# HSPD1, 60 kDa heat shock protein, mitochondrial in Felis catus

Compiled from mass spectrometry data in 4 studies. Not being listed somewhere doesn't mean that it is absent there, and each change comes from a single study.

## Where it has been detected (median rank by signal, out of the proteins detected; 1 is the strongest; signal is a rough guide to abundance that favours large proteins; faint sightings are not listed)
oocytes: #16 of 3200 (1 study)
heart: #37 of 530 (1 study)
adipose tissue: #200 of 350 (1 study)
blood serum: #500 of 1600 (1 study)
skeletal muscle: #710 of 2100 (1 study)
connective tissue: #800 of 1800 (1 study)